# Ferric reductase transmembrane component 6 (FRE6), Saccharomyces cerevisiae

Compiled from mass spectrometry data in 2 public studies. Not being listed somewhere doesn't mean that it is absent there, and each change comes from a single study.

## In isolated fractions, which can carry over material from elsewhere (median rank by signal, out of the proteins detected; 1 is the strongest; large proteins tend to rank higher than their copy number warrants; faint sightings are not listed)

• cultured cells, vacuolar membrane; #400 of 2600 (1 study)

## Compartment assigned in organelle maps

• vacuole; yeast cells

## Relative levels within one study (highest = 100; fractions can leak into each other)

• fractions of cultured cells: 6,000 g pellet 100, 12,000 g pellet 47, 3,000 g pellet 45, 1,000 g pellet 34, down to 24,000 g pellet 13